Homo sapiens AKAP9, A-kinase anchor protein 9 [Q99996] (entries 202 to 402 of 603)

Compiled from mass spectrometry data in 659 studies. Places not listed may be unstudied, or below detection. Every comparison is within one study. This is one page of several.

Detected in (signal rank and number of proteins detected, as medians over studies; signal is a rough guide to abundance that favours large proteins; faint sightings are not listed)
UT-7 cells: #2000 of 5900 (1 study)
iPSC-derived neural stem cells (Homo sapiens with Dengue virus): #1000 of 1500 (1 study)
Hep3B2.1-7 cells: #2100 of 6600 (1 study)
MDA-MB-231 cells: #2100 of 6300 (16 studies, middle half 1200 to 2600)
pancreas: #2100 of 6200 (3 studies, 1800 to 3900)
A549-ACE2 cells: #2100 of 6000 (2 studies, 350 to 3800)
myoblasts (Homo sapiens with Zika virus): #1500 of 3300 (1 study)
soleus muscle: #2100 of 5800 (1 study)
Expi293F cells: #1600 of 3400 (1 study)
colon submucosa/wall: #1500 of 3000 (1 study)
proximal tubular epithelial cells: #2200 of 6400 (1 study)
induced hepatocytes: #2100 of 5900 (1 study)
PC-3 cells: #2300 of 6900 (7 studies, 980 to 4700)
U1 cells (Homo sapiens with Human immunodeficiency virus 1): #2200 of 6400 (1 study)
H1975 cells: #1500 of 3000 (1 study)
skin fibroblasts: #1800 of 4400 (5 studies, 730 to 3900)
RPMI-8226 cells: #2200 of 6200 (2 studies, 1200 to 3200)
dentate gyrus: #1900 of 4900 (1 study)
A549 cells (Homo sapiens with Severe acute respiratory syndrome coronavirus 2): #2100 of 6000 (2 studies, 1200 to 3100)
U-87 MG cells: #2500 of 7900 (2 studies, 1400 to 3500)
macrophages: #1700 of 3900 (1 study)
peripheral blood leukemia cells: #2100 of 5600 (3 studies, 1800 to 3200)
293T cells (Homo sapiens with Severe acute respiratory syndrome coronavirus 2): #2500 of 7600 (1 study)
U251 cells: #2100 of 5400 (3 studies, 1300 to 4100)
293T cells: #2500 of 7600 (1 study)
LNCaP cells: #2300 of 6300 (5 studies, 580 to 4500)
H9 embryonic stem cells: #1900 of 4600 (1 study)
breast tumor: #2000 of 4900 (3 studies, 1900 to 3000)
SK-N-BE(2) cells: #2100 of 5600 (1 study)
BT-474 cells: #2200 of 5800 (4 studies, 980 to 3500)
A549-ACE2 cells (Homo sapiens with Severe acute respiratory syndrome coronavirus 2): #2200 of 6000 (2 studies, 470 to 4000)
MM6 cells: #2200 of 5900 (1 study)
myoblasts: #1700 of 3400 (1 study)
pluripotent stem cell-derived neurons: #1800 of 4100 (1 study)
blood platelets: #1900 of 4100 (1 study)
hepatic stellate cells: #2300 of 6400 (1 study)
U-937 cells: #2300 of 6400 (3 studies, 540 to 2500)
lymphoma cell lines: #2800 of 9100 (1 study)
MOLT-4 cells: #2200 of 5600 (2 studies, 1900 to 2500)
HLE-B3 cells: #2000 of 4600 (1 study)
SK-N-SH cells (Homo sapiens with Severe acute respiratory syndrome coronavirus 2): #2000 of 4600 (1 study)
high-grade glioma: #2000 of 4600 (1 study)
Kasumi-1 cells: #2100 of 5000 (2 studies, 1500 to 2700)
pericytes (Homo sapiens with Severe acute respiratory syndrome coronavirus 2): #2400 of 6500 (1 study)
K562 cells: #2400 of 6500 (18 studies, middle half 1400 to 3100)
NB4 cells: #2100 of 4900 (2 studies, 2000 to 2100)
gastric cancer cell lines: #2600 of 7500 (1 study)
SK-N-BE(2) cells (Homo sapiens with Human alphaherpesvirus 3): #2200 of 5600 (1 study)
HEL92.1.7 cells: #2300 of 5800 (1 study)
LGG275 astrocytoma cells: #2200 of 5300 (1 study)
THP-1 cells: #2300 of 6100 (7 studies, 1400 to 4200)
A375R cells: #2300 of 5600 (1 study)
PL-21 cells: #2300 of 5700 (1 study)
RPE1 cells: #2000 of 4600 (3 studies, 650 to 2800)
cancer-associated fibroblasts: #2500 of 6700 (2 studies, 720 to 4200)
melanoma: #2600 of 7400 (2 studies, 2200 to 3000)
HepAD38 cells: #2000 of 4400 (1 study)
cardiac organoids: #2500 of 6600 (1 study)
Calu-3 cells: #2600 of 7400 (2 studies, 2500 to 2700)
SET-2 cells: #2300 of 5900 (1 study)
OCI-AML2 cells: #2400 of 6100 (1 study)
iPSC-derived myoblasts: #2300 of 5700 (1 study)
pericytes (Homo sapiens with Human immunodeficiency virus 1 with Severe acute respiratory syndrome coronavirus 2): #2500 of 6500 (1 study)
A375 cells: #2400 of 6100 (11 studies, middle half 2000 to 3000)
bronchoalveolar lavage fluid: #1800 of 3200 (2 studies, 850 to 2700)
Calu-3 cells (Homo sapiens with Severe acute respiratory syndrome coronavirus 2): #2700 of 7400 (3 studies, 1200 to 2800)
colorectal cancer organoids: #2500 of 6300 (2 studies, 670 to 4300)
MM.1S cells: #2400 of 5900 (7 studies, 93 to 3500)
A549 cells (Homo sapiens with Influenza A virus): #2900 of 8600 (3 studies, 710 to 4200)
Huh7 cells: #2700 of 7600 (7 studies, 960 to 5000)
metastatic pancreatic ductal adenocarcinoma tumor: #2600 of 7000 (1 study)
white matter: #2600 of 6900 (1 study)
cerebral organoids: #2600 of 6800 (5 studies, 540 to 3800)
KG-1a cells: #2500 of 6000 (1 study)
SCaBER cells: #2300 of 5400 (1 study)
SK-MEL-2 cells: #2600 of 6600 (1 study)
iPSC-derived astrocytes: #2600 of 6800 (4 studies, 1900 to 3500)
hESC-derived organoids: #2700 of 7200 (1 study)
induced pluripotent stem cells: #2900 of 7700 (12 studies, middle half 2300 to 4800)
HCT116 cells: #2700 of 6700 (15 studies, middle half 1400 to 3000)
astrocytes: #2400 of 5600 (1 study)
T24 cells: #2900 of 7700 (2 studies, 1700 to 4100)
granulosa cells: #2400 of 5200 (2 studies, 1300 to 3500)
pericytes: #2700 of 6500 (1 study)
LX-2 cells: #2800 of 7300 (2 studies, 1600 to 4100)
left atrium: #2400 of 5300 (1 study)
U2OS cells: #2900 of 7400 (9 studies, middle half 1500 to 4000)
colorectal tumor: #3000 of 8000 (2 studies, 2800 to 3200)
head and neck squamous cell carcinoma tumor: #3200 of 9200 (1 study)
placenta barrier model: #2800 of 7000 (1 study)
A431 cells: #3000 of 8000 (2 studies, 2300 to 3700)
astrocytes (Homo sapiens with Human immunodeficiency virus 1 with Severe acute respiratory syndrome coronavirus 2): #2500 of 5600 (1 study)
BE(2)-C cells: #2500 of 5400 (2 studies, 600 to 4400)
H4 cells: #2400 of 5100 (1 study)
monocyte-derived macrophages: #2700 of 6200 (2 studies, 2200 to 3200)
DAOY cells: #2800 of 7000 (1 study)
kidney organoids: #2200 of 4200 (1 study)
prostate cancer cells: #2600 of 5800 (2 studies, 130 to 5100)
SW480 cells: #2800 of 6900 (7 studies, 1600 to 4000)
astrocytes (Homo sapiens with Severe acute respiratory syndrome coronavirus 2): #2600 of 5600 (1 study)
MFM223 and MDA-MB-231 cells: #2900 of 6900 (1 study)
SW620 cells: #2900 of 7300 (2 studies, 2000 to 3900)
HEK293 cells: #2900 of 7100 (24 studies, middle half 1800 to 4100)
cultured adipocytes: #2700 of 6000 (1 study)
ME-1 cells: #2600 of 5800 (1 study)
colon: #2300 of 4400 (5 studies, 450 to 3100)
HUVEC: #3000 of 7500 (4 studies, 2300 to 3700)
EOL-1 cells: #2700 of 5900 (1 study)
BT40 cells: #2400 of 4600 (1 study)
NT2-D1 cells: #2400 of 4800 (1 study)
SKM-1 cells: #2700 of 6000 (1 study)
neurons: #2600 of 5800 (1 study)
ovarian tumor: #3000 of 7300 (3 studies, 2000 to 3600)
OCI-AML5 cells: #2700 of 5900 (1 study)
liver endothelial cells: #3200 of 8400 (1 study)
KG-1 cells: #2700 of 6000 (1 study)
VL-17A cells: #2800 of 6100 (1 study)
right atrium: #2600 of 5200 (2 studies, 2200 to 2900)
HepG2 cells: #3100 of 7700 (13 studies, middle half 2200 to 4500)
HUVEC-CS cells: #2800 of 5900 (1 study)
memory T cells: #2700 of 5500 (1 study)
brain endothelial cells: #3300 of 8500 (1 study)
ES-2 cells: #2500 of 4800 (1 study)
CD4+CCR6+ T cells: #2500 of 5000 (1 study)
iPSC-derived dopaminergic neurons: #3400 of 8800 (1 study)
KM12 cells: #3000 of 6700 (1 study)
Jurkat cells: #3000 of 6700 (12 studies, middle half 2000 to 3700)
monocytes (Homo sapiens with Zika virus): #2000 of 2800 (1 study)
aortic endothelial cells: #3400 of 8600 (1 study)
lung endothelial cells: #3400 of 8500 (1 study)
QH cells: #2200 of 3500 (1 study)
BJ-5ta cells: #3000 of 6400 (1 study)
cardiac endothelial cells: #3400 of 8400 (1 study)
neural stem cells: #3400 of 8400 (2 studies, 2300 to 4400)
H441 cells: #3200 of 7600 (3 studies, 1800 to 3300)
monocytes: #2200 of 3400 (1 study)
liver: #2800 of 5600 (8 studies, middle half 2200 to 2900)
kidney tubules: #2600 of 5000 (1 study)
HMy2.C1R cells: #3300 of 7700 (1 study)
PLB-985 cells: #2900 of 5900 (1 study)
blood outgrowth endothelial cells: #3500 of 8300 (1 study)
T2 cells: #2600 of 4700 (1 study)
articular chondrocytes: #3200 of 7200 (1 study)
kidney endothelial cells: #3500 of 8500 (1 study)
iPSC-derived neurons: #3200 of 6900 (5 studies, 940 to 3900)
skull: #2700 of 5100 (1 study)
RD cells: #3400 of 7700 (2 studies, 3100 to 3700)
HT-1080 cells: #3500 of 8500 (2 studies, 3100 to 4000)
AMO-1 cells: #2800 of 5300 (1 study)
colorectal adenoma: #3000 of 6300 (2 studies, 3000 to 3100)
iPSC-derived cardiac cells: #3200 of 6800 (1 study)
hepatocyte spheroids: #2100 of 3100 (1 study)
bronchial epithelial cells (Homo sapiens with Severe acute respiratory syndrome-related coronavirus): #2900 of 5400 (1 study)
iPSC-derived cardiomyocytes: #3600 of 8600 (2 studies, 3400 to 3800)
HT-29 cells: #3600 of 8300 (4 studies, 360 to 4800)
EBC-1 cells: #3300 of 7100 (1 study)
A549 cells (Homo sapiens with Human adenovirus C serotype 5): #2900 of 5600 (1 study)
HEK293T cells: #3300 of 7000 (23 studies, middle half 1600 to 3600)
HFF-1 cells: #3300 of 7200 (2 studies, 2400 to 4200)
H1299 cells: #3400 of 7300 (3 studies, 2400 to 4200)
CD34+ bone marrow cells: #2500 of 4100 (1 study)
bronchial epithelial cells (Homo sapiens with Severe acute respiratory syndrome coronavirus 2): #2900 of 5400 (1 study)
endothelial colony forming cells: #3700 of 8300 (1 study)
NCI-H1975 cells: #3600 of 7900 (1 study)
SIG-M5 cells: #3100 of 5800 (1 study)
RKO cells: #3400 of 7000 (5 studies, 1100 to 3600)
double-positive cells: #3100 of 5800 (1 study)
Flp-In T-REx 293 cells: #3700 of 8300 (1 study)
LP-1 cells: #3600 of 8100 (1 study)
KM12C cells: #3300 of 6800 (1 study)
bronchial epithelial cells: #3000 of 5500 (1 study)
HL-60 cells: #3100 of 5700 (3 studies, 2600 to 3200)
EA.hy926 cells: #3600 of 7900 (2 studies, 2900 to 4300)
bone marrow stromal stem cells: #2500 of 3700 (1 study)
liver sinusoidal endothelial cells: #3400 of 6800 (1 study)
LM3 cells: #3000 of 5300 (1 study)
AML blasts: #3100 of 5800 (2 studies, 3000 to 3200)
lung tumor: #3400 of 6800 (2 studies, 2700 to 4100)
exocrine pancreas: #3400 of 6700 (1 study)
HFF-1 cells (Homo sapiens with Human betaherpesvirus 5): #3000 of 5100 (1 study)
aortic smooth muscle cells: #3000 of 5300 (1 study)
Huh1 cells: #3200 of 5900 (2 studies, 820 to 5600)
HEK293T cells (Homo sapiens with Severe acute respiratory syndrome coronavirus 2): #3000 of 5200 (1 study)
T cells: #2900 of 4900 (2 studies, 2200 to 3600)
adrenal gland: #3500 of 6900 (2 studies, 3200 to 3700)
MV4-11 cells: #3700 of 7700 (2 studies, 2600 to 4700)
HAP1 cells: #3500 of 7100 (10 studies, middle half 1500 to 4400)
skin tumor: #3400 of 6500 (1 study)
RH36 cells: #2800 of 4300 (1 study)
ML-2 cells: #3200 of 5800 (1 study)
OVCAR-3 cells: #4000 of 8700 (2 studies, 3800 to 4100)
MOLM-13 cells: #3700 of 7600 (2 studies, 2800 to 4700)
PSN1 cells: #4100 of 8900 (1 study)
brain organoids (Homo sapiens with Oropouche virus): #3100 of 5200 (1 study)
SK-MEL-147 cells: #3800 of 8000 (1 study)
pancreatic cancer cells: #3600 of 7000 (2 studies, 3400 to 3800)
SiHa cells (Homo sapiens with Human papillomavirus type 16): #2700 of 3900 (1 study)
HMC3 cells: #3900 of 8100 (2 studies, 3300 to 4500)
CD4+ T cells: #3800 of 7700 (1 study)
KM12SM cells: #3600 of 6700 (1 study)
SEM cells: #4000 of 8100 (1 study)